Title: Proteins that differ between human carotid atheromatous plaque and healthy carotid artery

Carotid endarterectomy specimens classed by a pathologist as atheromatous plaques were compared with healthy carotid arteries from autopsy donors without cardiovascular disease. An atheromatous plaque is a lesion with a lipid-rich core beneath a fibrous cap. Proteins were measured by label-free data-independent mass spectrometry.

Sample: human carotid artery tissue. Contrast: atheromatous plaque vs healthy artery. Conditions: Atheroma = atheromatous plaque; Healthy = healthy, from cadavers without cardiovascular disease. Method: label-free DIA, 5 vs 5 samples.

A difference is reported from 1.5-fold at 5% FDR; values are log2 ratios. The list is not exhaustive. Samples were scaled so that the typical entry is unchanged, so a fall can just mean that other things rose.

Of 347 proteins compared, 13 were higher and 10 lower in “Atheroma” than in “Healthy”.

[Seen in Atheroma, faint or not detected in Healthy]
TNC: 5/5 replicates; IGFALS: 4/5 replicates; PGLYRP2: 5/5 replicates; SERPINE2: 4/5 replicates; CAPG: 5/5 replicates; CD163: 4/5 replicates; TYMP: 4/5 replicates; DPT: 4/5 replicates; RPS12: 4/5 replicates; COL1A2: 5/5 replicates; SERPIND1: 4/5 replicates; H1-5: 4/5 replicates; IGHG4: 4/5 replicates.

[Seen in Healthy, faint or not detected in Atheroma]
EMILIN1: 5/5 replicates; IQGAP1: 5/5 replicates; NNMT: 5/5 replicates; AHSG: 5/5 replicates; AHNAK: 5/5 replicates; CFL2: 5/5 replicates; ITGAV: 5/5 replicates; UBE2V1: 5/5 replicates; PPBP: 5/5 replicates; FBP1: 5/5 replicates.

Macrophage-associated proteins appear in plaque but were not detected in healthy artery: the hemoglobin scavenger receptor CD163, macrophage-capping protein and thymidine phosphorylase. Tenascin and two immunoglobulin chains show the same pattern. Most differences here are detected-versus-not-detected calls rather than graded changes, and healthy tissue was taken post mortem while plaques were surgical specimens, which may add differences unrelated to disease.